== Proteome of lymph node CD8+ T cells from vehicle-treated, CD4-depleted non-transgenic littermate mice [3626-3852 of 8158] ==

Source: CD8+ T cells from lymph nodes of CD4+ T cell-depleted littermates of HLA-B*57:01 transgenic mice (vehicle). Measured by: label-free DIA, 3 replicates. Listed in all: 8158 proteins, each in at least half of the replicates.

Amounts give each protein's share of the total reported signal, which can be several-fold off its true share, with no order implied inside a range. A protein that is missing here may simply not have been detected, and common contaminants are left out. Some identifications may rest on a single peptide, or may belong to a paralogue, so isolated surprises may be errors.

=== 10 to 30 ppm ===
• Abca2, ATP-binding cassette sub-family A member 2 [P41234]
• Abcg1, ATP-binding cassette sub-family G member 1 [Q64343]
• Abhd10, Palmitoyl-protein thioesterase ABHD10, mitochondrial [Q6PE15]
• Acsl1, Long-chain-fatty-acid--CoA ligase 1 [P41216]
• Actr8, Actin-related protein 8 [Q8R2S9]
• Adat2, tRNA-specific adenosine deaminase 2 [Q6P6J0]
• Agap3, Arf-GAP with GTPase, ANK repeat and PH domain-containing protein 3 [Q8VHH5]
• Agps, Alkyldihydroxyacetonephosphate synthase, peroxisomal [Q8C0I1]
• Ahdc1, Transcription factor Gibbin [Q6PAL7]
• Aida, Axin interactor, dorsalization-associated protein [Q8C4Q6]
• Akr1b7, Aldo-keto reductase family 1 member B7 [P21300]
• Akt1, RAC-alpha serine/threonine-protein kinase [P31750]
• Alg12, Dol-P-Man:Man(7)GlcNAc(2)-PP-Dol alpha-1,6-mannosyltransferase [Q8VDB2]
• Alg3, Dol-P-Man:Man(5)GlcNAc(2)-PP-Dol alpha-1,3-mannosyltransferase [Q8K2A8]
• Alg9, Alpha-1,2-mannosyltransferase ALG9 [Q8VDI9]
• Angel2, Protein angel homolog 2 [Q8K1C0]
• Ap3m2, AP-3 complex subunit mu-2 [Q8R2R9]
• Arhgap26, Rho GTPase-activating protein 26 [Q6ZQ82]
• Arsb, Arylsulfatase B [P50429]
• Atp2b1, Plasma membrane calcium-transporting ATPase 1 [G5E829]
• Atpaf2, ATP synthase mitochondrial F1 complex assembly factor 2 [Q91YY4]
• Atxn7l3b, Ataxin-7-like protein 3B [Q3UD01]
• B4gat1, Beta-1,4-glucuronyltransferase 1 [Q8BWP8]
• Banp, Protein BANP [Q8VBU8]
• Baz1a, Bromodomain adjacent to zinc finger domain protein 1A [O88379]
• Borcs5, BLOC-1-related complex subunit 5 [Q9D920]
• Borcs7, BLOC-1-related complex subunit 7 [Q9CRC6]
• Brms1, Breast cancer metastasis-suppressor 1 homolog [Q99N20]
• Camk2g, Calcium/calmodulin-dependent protein kinase type II subunit gamma [Q923T9]
• Ccnh, Cyclin-H [Q61458]
• Ccny, Cyclin-Y [Q8BGU5]
• Ccsap, Centriole, cilia and spindle-associated protein [Q8QZT2]
• Cd37, Leukocyte antigen CD37 [Q61470]
• Cd84, SLAM family member 5 [Q18PI6]
• Cdk1, Cyclin-dependent kinase 1 [P11440]
• Cdk19, Cyclin-dependent kinase 19 [Q8BWD8]
• Cdk2, Cyclin-dependent kinase 2 [P97377]
• Cdpf1, Cysteine-rich DPF motif domain-containing protein 1 [Q8R3A2]
• Cdt1, DNA replication factor Cdt1 [Q8R4E9]
• Cep41, Centrosomal protein of 41 kDa [Q99NF3]
• Cert1, Ceramide transfer protein [Q9EQG9]
• Cfl2, Cofilin-2 [P45591]
• Chchd4, Mitochondrial intermembrane space import and assembly protein 40 [Q8VEA4]
• Chd7, Chromodomain-helicase-DNA-binding protein 7 [A2AJK6]
• Clns1a, Methylosome subunit pICln [Q61189]
• Clptm1l, Lipid scramblase CLPTM1L [Q8BXA5]
• Coq8a, Atypical kinase COQ8A, mitochondrial [Q60936]
• Cox14, Cytochrome c oxidase assembly protein COX14 [Q8BH51]
• Ctc1, CST complex subunit CTC1 [Q5SUQ9]
• Ctu1, Cytoplasmic tRNA 2-thiolation protein 1 [Q99J10]
• Cyb5r1, NADH-cytochrome b5 reductase 1 [Q9DB73]
• Dars2, Aspartate--tRNA ligase, mitochondrial [Q8BIP0]
• Dcaf5, DDB1- and CUL4-associated factor 5 [Q80T85]
• Dcaf7, DDB1- and CUL4-associated factor 7 [P61963]
• Dennd4c, DENN domain-containing protein 4C [A6H8H2]
• Dhx33, ATP-dependent RNA helicase DHX33 [Q80VY9]
• Dhx34, Probable ATP-dependent RNA helicase DHX34 [Q9DBV3]
• Dnaja4, DnaJ homolog subfamily A member 4 [Q9JMC3]
• Dnlz, DNL-type zinc finger protein [Q9D113]
• Dpagt1, UDP-N-acetylglucosamine--dolichyl-phosphate N-acetylglucosaminephosphotransferase [P42867]
• Eef2k, Eukaryotic elongation factor 2 kinase [O08796]
• Eif2b1, Translation initiation factor eIF2B subunit alpha [Q99LC8]
• Eloa, Elongin-A [Q8CB77]
• Eno3, Beta-enolase [P21550]
• Ercc4, DNA repair endonuclease XPF [Q9QZD4]
• Erlin2, Erlin-2 [Q8BFZ9]
• Exoc4, Exocyst complex component 4 [O35382]
• Exosc3, Exosome complex component RRP40 [Q7TQK4]
• Fam114a2, Protein FAM114A2 [Q8VE88]
• Fam234a, Protein FAM234A [Q8C0Z1]
• Fiz1, Flt3-interacting zinc finger protein 1 [Q9WTJ4]
• Flad1, FAD synthase [Q8R123]
• Fpgs, Folylpolyglutamate synthase, mitochondrial [P48760]
• Fra10ac1, Protein FRA10AC1 homolog [Q8BP78]
• Fv4, Retrovirus-related Env polyprotein from Fv-4 locus [P11370]
• Gabpb2, GA-binding protein subunit beta-2 [P81069]
• Galnt2, Polypeptide N-acetylgalactosaminyltransferase 2 [Q6PB93]
• Gfod1, Glucose-fructose oxidoreductase domain-containing protein 1 [Q3UHD2]
• Gng12, Guanine nucleotide-binding protein G(I)/G(S)/G(O) subunit gamma-12 [Q9DAS9]
• Grap, GRB2-related adapter protein [Q9CX99]
• Grsf1, G-rich sequence factor 1 [Q8C5Q4]
• Hectd1, E3 ubiquitin-protein ligase HECTD1 [Q69ZR2]
• Helb, DNA helicase B [Q6NVF4]
• Helz2, 3'-5' exoribonuclease HELZ2 [E9QAM5]
• Herc2, E3 ubiquitin-protein ligase HERC2 [Q4U2R1]
• Hid1, Protein HID1 [Q8R1F6]
• Hint3, Adenosine 5'-monophosphoramidase HINT3 [Q9CPS6]
• Hmga1, High mobility group protein HMG-I/HMG-Y [P17095]
• Htt, Huntingtin [P42859]
• Ifi208, Interferon-activable protein 208 [Q3V3Q4]
• Iigp1, Interferon-inducible GTPase 1 [Q9QZ85]
• Ikbke, Inhibitor of nuclear factor kappa-B kinase subunit epsilon [Q9R0T8]
• Il1rap, Interleukin-1 receptor accessory protein [Q61730]
• Ino80b, INO80 complex subunit B [Q99PT3]
• Irag2, Inositol 1,4,5-triphosphate receptor associated 2 [Q60664]
• Kbtbd4, Kelch repeat and BTB domain-containing protein 4 [Q8R179]
• Kctd10, BTB/POZ domain-containing adapter for CUL3-mediated RhoA degradation protein 3 [Q922M3]
• Kctd12, BTB/POZ domain-containing protein KCTD12 [Q6WVG3]
• Klhdc4, Kelch domain-containing protein 4 [Q921I2]
• Klhl36, Kelch-like protein 36 [Q8R124]
• Kpna2, Importin subunit alpha-1 [P52293]
• Ldah, Lipid droplet-associated hydrolase [Q8BVA5]
• Lipt2, Octanoyl-[acyl-carrier-protein]:protein N-octanoyltransferase LIPT2, mitochondrial [Q9D009]
• Lmf1, Lipase maturation factor 1 [Q3U3R4]
• Lpcat4, Lysophospholipid acyltransferase LPCAT4 [Q6NVG1]
• Lsm1, U6 snRNA-associated Sm-like protein LSm1 [Q8VC85]
• Mad2l1, Mitotic spindle assembly checkpoint protein MAD2A [Q9Z1B5]
• Mad2l1bp, MAD2L1-binding protein [Q9DCX1]
• Map2k2, Dual specificity mitogen-activated protein kinase kinase 2 [Q63932]
• Map3k3, Mitogen-activated protein kinase kinase kinase 3 [Q61084]
• Mcu, Calcium uniporter protein, mitochondrial [Q3UMR5]
• Med27, Mediator of RNA polymerase II transcription subunit 27 [Q9DB40]
• Mfap1a/Mfap1b, Microfibrillar-associated protein 1A [C0HKD8]
• Mkrn2, E3 ubiquitin-protein ligase makorin-2 [Q9ERV1]
• Mlh1, DNA mismatch repair protein Mlh1 [Q9JK91]
• Mrgbp, MRG/MORF4L-binding protein [Q9DAT2]
• Mrpl1, Large ribosomal subunit protein uL1m [Q99N96]
• Mrps18b, Small ribosomal subunit protein mS40 [Q99N84]
• Msh3, DNA mismatch repair protein Msh3 [P13705]
• Mta1, Metastasis-associated protein MTA1 [Q8K4B0]
• Mtmr9, Myotubularin-related protein 9 [Q9Z2D0]
• Mycbp, c-Myc-binding protein [Q9EQS3]
• Napg, Gamma-soluble NSF attachment protein [Q9CWZ7]
• Ncoa2, Nuclear receptor coactivator 2 [Q61026]
• Nedd4, E3 ubiquitin-protein ligase NEDD4 [P46935]
• Nedd4l, E3 ubiquitin-protein ligase NEDD4-like [Q8CFI0]
• Nhlrc2, NHL repeat-containing protein 2 [Q8BZW8]
• Nkrf, NF-kappa-B-repressing factor [Q8BY02]
• Nmd3, 60S ribosomal export protein NMD3 [Q99L48]
• Odr4, Protein odr-4 homolog [Q4PJX1]
• Osbpl5, Oxysterol-binding protein-related protein 5 [Q9ER64]
• Oxa1l, Mitochondrial inner membrane protein OXA1L [Q8BGA9]
• Pals2, Protein PALS2 [Q9JLB0]
• Pan2, PAN2-PAN3 deadenylation complex catalytic subunit Pan2 [Q8BGF7]
• Pan3, PAN2-PAN3 deadenylation complex subunit Pan3 [Q640Q5]
• Parp14, Protein mono-ADP-ribosyltransferase PARP14 [Q2EMV9]
• Paxx, Protein PAXX [Q8K0Y7]
• Pdrg1, p53 and DNA damage-regulated protein 1 [P59048]
• Pex39, Peroxisomal biogenesis factor 39 [Q9D727]
• Pgghg, Protein-glucosylgalactosylhydroxylysine glucosidase [Q8BP56]
• Phf10, PHD finger protein 10 [Q9D8M7]
• Phf14, PHD finger protein 14 [Q9D4H9]
• Pi4ka, Phosphatidylinositol 4-kinase alpha [E9Q3L2]
• Plin3, Perilipin-3 [Q9DBG5]
• Plpp6, Polyisoprenoid diphosphate/phosphate phosphohydrolase PLPP6 [Q9D4F2]
• Pno1, RNA-binding protein PNO1 [Q9CPS7]
• Pola2, DNA polymerase alpha subunit B [P33611]
• Polg2, DNA polymerase subunit gamma-2 [Q9QZM2]
• Ppp1r13b, Apoptosis-stimulating of p53 protein 1 [Q62415]
• Prkag2, 5'-AMP-activated protein kinase subunit gamma-2 [Q91WG5]
• Prkch, Protein kinase C eta type [P23298]
• Prps2, Ribose-phosphate pyrophosphokinase 2 [Q9CS42]
• Ptrhd1, Putative peptidyl-tRNA hydrolase PTRHD1 [D3Z4S3]
• Q3U6N9, UPF0488 protein C8orf33 homolog
• Q8R3Y5, Uncharacterized protein C19orf47 homolog
• Rab24, Ras-related protein Rab-24 [P35290]
• Rab29, Ras-related protein Rab-7L1 [Q91YQ1]
• Rab43, Ras-related protein Rab-43 [Q8CG50]
• Raf1, RAF proto-oncogene serine/threonine-protein kinase [Q99N57]
• Ranbp9, Ran-binding protein 9 [P69566]
• Rbpj, Recombining binding protein suppressor of hairless [P31266]
• Rheb, GTP-binding protein Rheb [Q921J2]
• Rhof, Rho-related GTP-binding protein RhoF [Q8BYP3]
• Rmdn3, Regulator of microtubule dynamics protein 3 [Q3UJU9]
• Rmnd1, Required for meiotic nuclear division protein 1 homolog [Q8CI78]
• rp9, Retinitis pigmentosa 9 protein homolog [P97762]
• Rpp25l, Ribonuclease P protein subunit p25-like protein [Q99JH1]
• Rpp40, Ribonuclease P protein subunit p40 [Q8R1F9]
• Rprd1a, Regulation of nuclear pre-mRNA domain-containing protein 1A [Q8VDS4]
• Rps6ka4, Ribosomal protein S6 kinase alpha-4 [Q9Z2B9]
• Rrp36, Ribosomal RNA processing protein 36 homolog [Q3UFY0]
• Sdad1, Protein SDA1 homolog [Q80UZ2]
• Sdf2l1, Stromal cell-derived factor 2-like protein 1 [Q9ESP1]
• Sfr1, Swi5-dependent recombination DNA repair protein 1 homolog [Q8BP27]
• Sfxn2, Sideroflexin-2 [Q925N2]
• Sgpp1, Sphingosine-1-phosphate phosphatase 1 [Q9JI99]
• Sik3, Serine/threonine-protein kinase SIK3 [Q6P4S6]
• Sirt2, NAD-dependent protein deacetylase sirtuin-2 [Q8VDQ8]
• Slain2, SLAIN motif-containing protein 2 [Q8CI08]
• Slc25a46, Mitochondrial outer membrane protein SLC25A46 [Q9CQS4]
• Slmap, Sarcolemmal membrane-associated protein [Q3URD3]
• Slu7, Pre-mRNA-splicing factor SLU7 [Q8BHJ9]
• Smg8, Nonsense-mediated mRNA decay factor SMG8 [Q8VE18]
• Snap29, Synaptosomal-associated protein 29 [Q9ERB0]
• Snapin, SNARE-associated protein Snapin [Q9Z266]
• Sntb2, Beta-2-syntrophin [Q61235]
• Spg7, Mitochondrial inner membrane m-AAA protease component paraplegin [Q3ULF4]
• Sptlc2, Serine palmitoyltransferase 2 [P97363]
• Stard5, StAR-related lipid transfer protein 5 [Q9EPQ7]
• Stat5a, Signal transducer and activator of transcription 5A [P42230]
• Sts, Steryl-sulfatase [P50427]
• Stub1, E3 ubiquitin-protein ligase CHIP [Q9WUD1]
• Stx5, Syntaxin-5 [Q8K1E0]
• Suv39h1, Histone-lysine N-methyltransferase SUV39H1 [O54864]
• Svbp, Small vasohibin-binding protein [Q99LQ4]
• Syne1, Nesprin-1 [Q6ZWR6]
• Taf10, Transcription initiation factor TFIID subunit 10 [Q8K0H5]
• Thap12, 52 kDa repressor of the inhibitor of the protein kinase [Q9CUX1]
• Timm21, Mitochondrial import inner membrane translocase subunit Tim21 [Q8CCM6]
• Tnks1bp1, 182 kDa tankyrase-1-binding protein [P58871]
• Tnpo2, Transportin-2 [Q99LG2]
• Tpd52, Tumor protein D52 [Q62393]
• Traf2, TNF receptor-associated factor 2 [P39429]
• Tsen34, tRNA-splicing endonuclease subunit Sen34 [Q8BMZ5]
• Txlna, Alpha-taxilin [Q6PAM1]
• Ube2g1, Ubiquitin-conjugating enzyme E2 G1 [P62254]
• Ube4b, Ubiquitin conjugation factor E4 B [Q9ES00]
• Uprt, Uracil phosphoribosyltransferase homolog [B1AVZ0]
• Usf1, Upstream stimulatory factor 1 [Q61069]
• Vps13c, Intermembrane lipid transfer protein VPS13C [Q8BX70]
• Vps16, Vacuolar protein sorting-associated protein 16 homolog [Q920Q4]
• Vps52, Vacuolar protein sorting-associated protein 52 homolog [Q8C754]
• Washc1, WASH complex subunit 1 [Q8VDD8]
• Wdr44, WD repeat-containing protein 44 [Q6NVE8]
• Wls, Protein wntless homolog [Q6DID7]
• Wrap53, Telomerase Cajal body protein 1 [Q8VC51]
• Wrap73, WD repeat-containing protein WRAP73 [Q9JM98]
• Yeats4, YEATS domain-containing protein 4 [Q9CR11]
• Zc3h14, Zinc finger CCCH domain-containing protein 14 [Q8BJ05]
• Zcchc17, Zinc finger CCHC domain-containing protein 17 [Q9ESX4]
• Zdhhc13, Palmitoyltransferase ZDHHC13 [Q9CWU2]
• Zfpl1, Zinc finger protein-like 1 [Q9DB43]
• Zfr, Zinc finger RNA-binding protein [O88532]
• Zmym2, Zinc finger MYM-type protein 2 [Q9CU65]
• Znf830, Zinc finger protein 830 [Q8R1N0]
• Zpr1, Zinc finger protein ZPR1 [Q62384]
• Zzef1, Zinc finger ZZ-type and EF-hand domain-containing protein 1 [Q5SSH7]